**Psmg2, Proteasome assembly chaperone 2 in Rattus norvegicus**

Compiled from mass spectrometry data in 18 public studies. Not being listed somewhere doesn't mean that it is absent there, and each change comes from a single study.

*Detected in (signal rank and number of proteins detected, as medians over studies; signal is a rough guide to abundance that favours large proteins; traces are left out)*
  spermatids  rank 1300 of 4200 (1 study)
  spermatocytes  rank 1500 of 4300 (1 study)
  testis  rank 1600 of 4400 (2 studies, 1100 to 2000)
  oligodendrocyte precursor cells  rank 1400 of 3400 (1 study)
  heart primordium  rank 2100 of 7200 (1 study)
  primitive heart tube  rank 2100 of 7100 (1 study)
  Sertoli cells  rank 1900 of 4400 (1 study)
  skeletal muscle  rank 2000 of 3400 (1 study)
  cultured neuronal cells  rank 2700 of 6300 (1 study)
  heart left ventricle  rank 2100 of 3400 (1 study)
  thymus  rank 2300 of 3800 (1 study)
  PC12 cells  rank 2400 of 3600 (1 study)
  kidney  rank 3400 of 6500 (2 studies, 2300 to 4400)
  lung  rank 3700 of 7600 (2 studies, 2200 to 5300)
  INS-1 cells  rank 3200 of 5000 (1 study)
  NR8383 cells  rank 3600 of 6000 (1 study)
  kidney tubules  rank 4000 of 5900 (1 study)
  hippocampus  rank 5000 of 8900 (2 studies, 4800 to 5100)
  bone marrow mesenchymal stromal cells  rank 5000 of 7300 (1 study)

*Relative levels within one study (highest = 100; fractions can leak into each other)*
  testis 100, lung 38, skeletal muscle 38, kidney 38
  tumor cell spheroids 100, angiotumoroids 62, microvascular fragment spheroids 45

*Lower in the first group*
  angiotumoroid (tumor cells plus microvascular fragments) vs tumor cell spheroid, in angiotumoroids of primary rat breast tumor cells co-cultured with adipose-derived microvascular fragments in low-attachment culture vs spheroids of primary rat breast tumor cells grown in low-attachment culture: 1.6x (n=4)

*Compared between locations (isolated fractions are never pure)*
  testis vs kidney, in Rattus norvegicus: 2.7x higher (n=4)